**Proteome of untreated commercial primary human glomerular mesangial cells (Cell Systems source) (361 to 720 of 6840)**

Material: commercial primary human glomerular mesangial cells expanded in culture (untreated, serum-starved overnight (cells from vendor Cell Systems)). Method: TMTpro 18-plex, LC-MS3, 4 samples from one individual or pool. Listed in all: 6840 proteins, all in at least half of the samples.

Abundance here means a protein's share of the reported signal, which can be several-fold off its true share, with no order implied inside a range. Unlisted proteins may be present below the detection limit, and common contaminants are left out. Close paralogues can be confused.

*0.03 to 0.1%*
ABCE1, ATP-binding cassette sub-family E member 1
ABCF2, ATP-binding cassette sub-family F member 2
ACO2, Aconitate hydratase, mitochondrial
ACTR2, Actin-related protein 2
ALDH18A1, Delta-1-pyrroline-5-carboxylate synthase
ALDH7A1, Alpha-aminoadipic semialdehyde dehydrogenase
ALDH9A1, 4-trimethylaminobutyraldehyde dehydrogenase
ANXA4, Annexin A4
AP1B1, AP-1 complex subunit beta-1
AP2A1, AP-2 complex subunit alpha-1
AP2M1, AP-2 complex subunit mu
APEH, Acylamino-acid-releasing enzyme
ARCN1, Coatomer subunit delta
ARHGAP29, Rho GTPase-activating protein 29
ARHGAP35, Rho GTPase-activating protein 35
ARPC4, Actin-related protein 2/3 complex subunit 4
ASAP1, Arf-GAP with SH3 domain, ANK repeat and PH domain-containing protein 1
ASNS, Asparagine synthetase [glutamine-hydrolyzing]
ASS1, Argininosuccinate synthase
ATP2B4, Plasma membrane calcium-transporting ATPase 4
ATP5PB, ATP synthase peripheral stalk subunit b, mitochondrial
ATP5PD, ATP synthase peripheral stalk subunit d, mitochondrial
ATP5PO, ATP synthase peripheral stalk subunit OSCP, mitochondrial
BCAP31, B-cell receptor-associated protein 31
BSG, Basigin
BZW1, eIF5-mimic protein 2
CALU, Calumenin
CAMK2D, Calcium/calmodulin-dependent protein kinase type II subunit delta
CAP2, Adenylyl cyclase-associated protein 2
CAPN2, Calpain-2 catalytic subunit
CAPZB, F-actin-capping protein subunit beta
CARS1, Cysteine--tRNA ligase, cytoplasmic
CAST, Calpastatin
CAVIN3, Caveolae-associated protein 3
CCAR2, Cell cycle and apoptosis regulator protein 2
CCN1, CCN family member 1
CCT3, T-complex protein 1 subunit gamma
CD248, Endosialin
CD47, Leukocyte surface antigen CD47
CDC37, Hsp90 co-chaperone Cdc37
CDC42BPB, Serine/threonine-protein kinase MRCK beta
CLIP2, CAP-Gly domain-containing linker protein 2
CLTB, Clathrin light chain B
CNDP2, Cytosolic non-specific dipeptidase
CNOT1, CCR4-NOT transcription complex subunit 1
COL5A2, Collagen alpha-2(V) chain
COLGALT1, Procollagen galactosyltransferase 1
COMT, Catechol O-methyltransferase
CORO1B, Coronin-1B
CPD, Carboxypeptidase D
CSDE1, Cold shock domain-containing protein E1
CSK, Tyrosine-protein kinase CSK
CSPG4, Chondroitin sulfate proteoglycan 4
CSRP1, Cysteine and glycine-rich protein 1
CSRP2, Cysteine and glycine-rich protein 2
CTSA, Lysosomal protective protein
CUL5, Cullin-5
CYB5R3, NADH-cytochrome b5 reductase 3
CYFIP1, Cytoplasmic FMR1-interacting protein 1
DARS1, Aspartate--tRNA ligase, cytoplasmic
DBN1, Drebrin
DCTN1, Dynactin subunit 1
DCTN2, Dynactin subunit 2
DDOST, Dolichyl-diphosphooligosaccharide--protein glycosyltransferase 48 kDa subunit
DDX17, Probable ATP-dependent RNA helicase DDX17
DDX42, ATP-dependent RNA helicase DDX42
DEK, Protein DEK
DIAPH1, Protein diaphanous homolog 1
DNM1L, Dynamin-1-like protein
DOCK1, Dedicator of cytokinesis protein 1
DOCK5, Dedicator of cytokinesis protein 5
DPP3, Dipeptidyl peptidase 3
DPP4, Dipeptidyl peptidase 4
DSP, Desmoplakin
DYNC1LI1, Cytoplasmic dynein 1 light intermediate chain 1
ECHS1, Enoyl-CoA hydratase, mitochondrial
ECPAS, Proteasome adapter and scaffold protein ECM29
EEF1B2, Elongation factor 1-beta
EEF1D, Elongation factor 1-delta
EFTUD2, 116 kDa U5 small nuclear ribonucleoprotein component
EGFR, Epidermal growth factor receptor
EHBP1, EH domain-binding protein 1
EHD2, EH domain-containing protein 2
EIF2S1, Eukaryotic translation initiation factor 2 subunit 1
EIF2S3, Eukaryotic translation initiation factor 2 subunit 3
EIF3A, Eukaryotic translation initiation factor 3 subunit A
EIF3CL, Eukaryotic translation initiation factor 3 subunit C-like protein
EIF3D, Eukaryotic translation initiation factor 3 subunit D
EIF3E, Eukaryotic translation initiation factor 3 subunit E
EIF3H, Eukaryotic translation initiation factor 3 subunit H
EIF3I, Eukaryotic translation initiation factor 3 subunit I
EIF3L, Eukaryotic translation initiation factor 3 subunit L
EIF4A1, Eukaryotic initiation factor 4A-I
EIF4A3, Eukaryotic initiation factor 4A-III
EPS15, Epidermal growth factor receptor substrate 15
ERAP1, Endoplasmic reticulum aminopeptidase 1
ERH, Enhancer of rudimentary homolog
ERP29, Endoplasmic reticulum resident protein 29
ESYT1, Extended synaptotagmin-1
ETFB, Electron transfer flavoprotein subunit beta
EXOC4, Exocyst complex component 4
EXOC7, Exocyst complex component 7
FAP, Prolyl endopeptidase FAP
FARP1, FERM, ARHGEF and pleckstrin domain-containing protein 1
FARSB, Phenylalanine--tRNA ligase beta subunit
FAT1, Protocadherin Fat 1
FH, Fumarate hydratase, mitochondrial
FHL2, Four and a half LIM domains protein 2
FKBP10, Peptidyl-prolyl cis-trans isomerase FKBP10
FKBP3, Peptidyl-prolyl cis-trans isomerase FKBP3
FKBP4, Peptidyl-prolyl cis-trans isomerase FKBP4
FLII, Protein flightless-1 homolog
FLOT1, Flotillin-1
FLOT2, Flotillin-2
FUBP1, Far upstream element-binding protein 1
GALNT2, Polypeptide N-acetylgalactosaminyltransferase 2
GART, Trifunctional purine biosynthetic protein adenosine-3
GBF1, Golgi-specific brefeldin A-resistance guanine nucleotide exchange factor 1
GDI2, Rab GDP dissociation inhibitor beta
GFPT1, Glutamine--fructose-6-phosphate aminotransferase [isomerizing] 1
GLOD4, Glyoxalase domain-containing protein 4
GLRX3, Glutaredoxin-3
GLS, Glutaminase kidney isoform, mitochondrial
GMPS, GMP synthase [glutamine-hydrolyzing]
GSS, Glutathione synthetase
GSTO1, Glutathione S-transferase omega-1
GSTP1, Glutathione S-transferase P
GYG1, Glycogenin-1
HADHB, Trifunctional enzyme subunit beta, mitochondrial
HARS1, Histidine--tRNA ligase, cytoplasmic
HCFC1, Host cell factor 1
HDGF, Hepatoma-derived growth factor
HEBP2, Heme-binding protein 2
HGS, Hepatocyte growth factor-regulated tyrosine kinase substrate
HNRNPDL, Heterogeneous nuclear ribonucleoprotein D-like
HNRNPR, Heterogeneous nuclear ribonucleoprotein R
HNRNPUL2, Heterogeneous nuclear ribonucleoprotein U-like protein 2
HP1BP3, Heterochromatin protein 1-binding protein 3
HSD17B4, Peroxisomal multifunctional enzyme type 2
HSPE1, 10 kDa heat shock protein, mitochondrial
IDH2, Isocitrate dehydrogenase [NADP], mitochondrial
IGF2BP1, Insulin-like growth factor 2 mRNA-binding protein 1
IGF2BP2, Insulin-like growth factor 2 mRNA-binding protein 2
IGF2BP3, Insulin-like growth factor 2 mRNA-binding protein 3
IK, Protein Red
ILF2, Interleukin enhancer-binding factor 2
ILK, Scaffold protein ILK
IMPDH2, Inosine-5'-monophosphate dehydrogenase 2
ITGA5, Integrin alpha-5
ITGAV, Integrin alpha-V
KANK2, KN motif and ankyrin repeat domain-containing protein 2
KARS1, Lysine--tRNA ligase
KHSRP, Far upstream element-binding protein 2
KLC1, Kinesin light chain 1
KPNB1, Importin subunit beta-1
KRT18, Keratin, type I cytoskeletal 18
LAMB2, Laminin subunit beta-2
LARP1, La-related protein 1
LIMCH1, LIM and calponin homology domains-containing protein 1
LMAN1, Protein ERGIC-53
LMAN2, Vesicular integral-membrane protein VIP36
LRPAP1, Alpha-2-macroglobulin receptor-associated protein
LRRC47, Leucine-rich repeat-containing protein 47
LTA4H, Leukotriene A-4 hydrolase
MAB21L1, Putative nucleotidyltransferase MAB21L1
MAPK1, Mitogen-activated protein kinase 1
MARS1, Methionine--tRNA ligase, cytoplasmic
MATR3, Matrin-3
MFGE8, Lactadherin
MIA3, Transport and Golgi organization protein 1 homolog
MRC2, C-type mannose receptor 2
MTHFD1L, Monofunctional C1-tetrahydrofolate synthase, mitochondrial
MTREX, Exosome RNA helicase MTR4
MXRA5, Matrix-remodeling-associated protein 5
MYBBP1A, Myb-binding protein 1A
MYO18A, Unconventional myosin-XVIIIa
MYO5A, Unconventional myosin-Va
MYO6, Unconventional myosin-VI
MYO9B, Unconventional myosin-IXb
NAA50, N-alpha-acetyltransferase 50
NARS1, Asparagine--tRNA ligase, cytoplasmic
NCKAP1, Nck-associated protein 1
NDUFS1, NADH-ubiquinone oxidoreductase 75 kDa subunit, mitochondrial
NEXN, Nexilin
NIBAN1, Protein Niban 1
NME2, Nucleoside diphosphate kinase B
NNMT, Nicotinamide N-methyltransferase
NONO, Non-POU domain-containing octamer-binding protein
NRDC, Nardilysin
NSUN2, RNA cytosine C(5)-methyltransferase NSUN2
NUCB1, Nucleobindin-1
NUCB2, Nucleobindin-2
NUDC, Nuclear migration protein nudC
NUP107, Nuclear pore complex protein Nup107
NUP153, Nuclear pore complex protein Nup153
NUP214, Nuclear pore complex protein Nup214
NUP93, Nuclear pore complex protein Nup93
NUP98, Nuclear pore complex protein Nup98-Nup96
OPA1, Dynamin-like GTPase OPA1, mitochondrial
OPTN, Optineurin
OSBP, Oxysterol-binding protein 1
P3H1, Prolyl 3-hydroxylase 1
P4HA1, Prolyl 4-hydroxylase subunit alpha-1
P4HA2, Prolyl 4-hydroxylase subunit alpha-2
PABPC1, Polyadenylate-binding protein 1
PABPC4, Polyadenylate-binding protein 4
PAFAH1B1, Platelet-activating factor acetylhydrolase IB subunit beta
PAICS, Bifunctional phosphoribosylaminoimidazole carboxylase/phosphoribosylaminoimidazole succinocarboxamide synthetase
PARP4, Protein mono-ADP-ribosyltransferase PARP4
PBXIP1, Pre-B-cell leukemia transcription factor-interacting protein 1
PCK2, Phosphoenolpyruvate carboxykinase [GTP], mitochondrial
PCNA, Proliferating cell nuclear antigen
PDAP1, 28 kDa heat- and acid-stable phosphoprotein
PDCD11, Protein RRP5 homolog
PDCD4, Programmed cell death protein 4
PDE5A, cGMP-specific 3',5'-cyclic phosphodiesterase
PDGFRB, Platelet-derived growth factor receptor beta
PDIA6, Protein disulfide-isomerase A6
PDLIM1, PDZ and LIM domain protein 1
PFKP, ATP-dependent 6-phosphofructokinase, platelet type
PGM1, Phosphoglucomutase-1
PGM2, Phosphopentomutase
PGM3, Phosphoacetylglucosamine mutase
PGM5, Phosphoglucomutase-like protein 5
PHB1, Prohibitin 1
PHB2, Prohibitin-2
PITPNA, Phosphatidylinositol transfer protein alpha isoform
PITRM1, Presequence protease, mitochondrial
PLEKHA5, Pleckstrin homology domain-containing family A member 5
PLOD1, Procollagen-lysine,2-oxoglutarate 5-dioxygenase 1
PLXNB2, Plexin-B2
POGLUT3, Protein O-glucosyltransferase 3
POLR2B, DNA-directed RNA polymerase II subunit RPB2
PPME1, Protein phosphatase methylesterase 1
PPP1R12A, Protein phosphatase 1 regulatory subunit 12A
PPP1R7, Protein phosphatase 1 regulatory subunit 7
PPP2R1A, Serine/threonine-protein phosphatase 2A 65 kDa regulatory subunit A alpha isoform
PRDX5, Peroxiredoxin-5, mitochondrial
PREP, Prolyl endopeptidase
PRKAG1, 5'-AMP-activated protein kinase subunit gamma-1
PRKAR1A, cAMP-dependent protein kinase type I-alpha regulatory subunit
PRKCA, Protein kinase C alpha type
PRMT1, Protein arginine N-methyltransferase 1
PRPF19, Pre-mRNA-processing factor 19
PRPF6, Pre-mRNA-processing factor 6
PSAP, Prosaposin
PSMA1, Proteasome subunit alpha type-1
PSMA3, Proteasome subunit alpha type-3
PSMA6, Proteasome subunit alpha type-6
PSMC2, 26S proteasome regulatory subunit 7
PSMC3, 26S proteasome regulatory subunit 6A
PSMC6, 26S proteasome regulatory subunit 10B
PSMD11, 26S proteasome non-ATPase regulatory subunit 11
PSMD12, 26S proteasome non-ATPase regulatory subunit 12
PSMD2, 26S proteasome non-ATPase regulatory subunit 2
PSME1, Proteasome activator complex subunit 1
PTGES3, Prostaglandin E synthase 3
PTGR1, Prostaglandin reductase 1
PTPN11, Tyrosine-protein phosphatase non-receptor type 11
PTPN23, Tyrosine-protein phosphatase non-receptor type 23
PYGB, Glycogen phosphorylase, brain form
QARS1, Glutamine--tRNA ligase
RAB14, Ras-related protein Rab-14
RAD23B, UV excision repair protein RAD23 homolog B
RANGAP1, Ran GTPase-activating protein 1
RAP1GDS1, Rap1 GTPase-GDP dissociation stimulator 1
RBM14, RNA-binding protein 14
RBM28, RNA-binding protein 28
RBM4, RNA-binding protein 4
RDX, Radixin
RECK, Reversion-inducing cysteine-rich protein with Kazal motifs
RHEB, GTP-binding protein Rheb
RNPEP, Aminopeptidase B
RPL12, Large ribosomal subunit protein uL11
RPL17, Large ribosomal subunit protein uL22
RPL18A, Large ribosomal subunit protein eL20
RPL19, Large ribosomal subunit protein eL19
RPL23A, Large ribosomal subunit protein uL23
RPL24, Large ribosomal subunit protein eL24
RPL27A, Large ribosomal subunit protein uL15
RPL30, Large ribosomal subunit protein eL30
RPL34, Large ribosomal subunit protein eL34
RPL35A, Large ribosomal subunit protein eL33
RPL38, Large ribosomal subunit protein eL38
RPL5, Large ribosomal subunit protein uL18
RPL6, Large ribosomal subunit protein eL6
RPL7, Large ribosomal subunit protein uL30
RPN2, Dolichyl-diphosphooligosaccharide--protein glycosyltransferase subunit 2
RPS16, Small ribosomal subunit protein uS9
RPS24, Small ribosomal subunit protein eS24
RPS4X, Small ribosomal subunit protein eS4, X isoform
RPS5, Small ribosomal subunit protein uS7
RPS7, Small ribosomal subunit protein eS7
RPS8, Small ribosomal subunit protein eS8
RPS9, Small ribosomal subunit protein uS4
RTRAF, RNA transcription, translation and transport factor protein
RUVBL2, RuvB-like 2
S100A11, Protein S100-A11
S100A6, Protein S100-A6
SACM1L, Phosphatidylinositol-3-phosphatase SAC1
SAE1, SUMO-activating enzyme subunit 1
SBDS, Ribosome maturation protein SBDS
SEC22B, Vesicle-trafficking protein SEC22b
SEC24D, Protein transport protein Sec24D
SERBP1, SERPINE1 mRNA-binding protein 1
SERPINB6, Serpin B6
SET, Protein SET
SHMT2, Serine hydroxymethyltransferase, mitochondrial
SKIC2, Superkiller complex protein 2
SLC25A24, Mitochondrial adenyl nucleotide antiporter SLC25A24
SLFN5, Schlafen family member 5
SLK, STE20-like serine/threonine-protein kinase
SMC2, Structural maintenance of chromosomes protein 2
SMC4, Structural maintenance of chromosomes protein 4
SMCHD1, Structural maintenance of chromosomes flexible hinge domain-containing protein 1
SNX2, Sorting nexin-2
SNX6, Sorting nexin-6
SOD1, Superoxide dismutase [Cu-Zn]
SRP54, Signal recognition particle subunit SRP54
SRP9, Signal recognition particle 9 kDa protein
SRPRA, Signal recognition particle receptor subunit alpha
SRRT, Serrate RNA effector molecule homolog
STAT1, Signal transducer and activator of transcription 1-alpha/beta
STAT3, Signal transducer and activator of transcription 3
STRAP, Serine-threonine kinase receptor-associated protein
SUB1, Activated RNA polymerase II transcriptional coactivator p15
SUCLA2, Succinate--CoA ligase [ADP-forming] subunit beta, mitochondrial
SUCLG2, Succinate--CoA ligase [GDP-forming] subunit beta, mitochondrial
SULF1, Extracellular sulfatase Sulf-1
SYNCRIP, Heterogeneous nuclear ribonucleoprotein Q
SYNE2, Nesprin-2
SYNPO2, Synaptopodin-2
TES, Testin
TFRC, Transferrin receptor protein 1
THY1, Thy-1 membrane glycoprotein
TLN2, Talin-2
TMED10, Transmembrane emp24 domain-containing protein 10
TNS3, Tensin-3
TPP2, Tripeptidyl-peptidase 2
TRIO, Triple functional domain protein
TRIOBP, TRIO and F-actin-binding protein
TRIP11, Thyroid receptor-interacting protein 11
TXLNA, Alpha-taxilin
UBA2, SUMO-activating enzyme subunit 2
UBAP2L, Ubiquitin-associated protein 2-like
UBTF, Nucleolar transcription factor 1
UFL1, E3 UFM1-protein ligase 1
UGDH, UDP-glucose 6-dehydrogenase
UNC45A, Protein unc-45 homolog A
UPF1, Regulator of nonsense transcripts 1
USP14, Ubiquitin carboxyl-terminal hydrolase 14
USP7, Ubiquitin carboxyl-terminal hydrolase 7
VASP, Vasodilator-stimulated phosphoprotein
VDAC1, Non-selective voltage-gated ion channel VDAC1
VPS13C, Intermembrane lipid transfer protein VPS13C
VPS35, Vacuolar protein sorting-associated protein 35
XPOT, Exportin-T
YKT6, Synaptobrevin homolog YKT6
YWHAH, 14-3-3 protein eta
ZFR, Zinc finger RNA-binding protein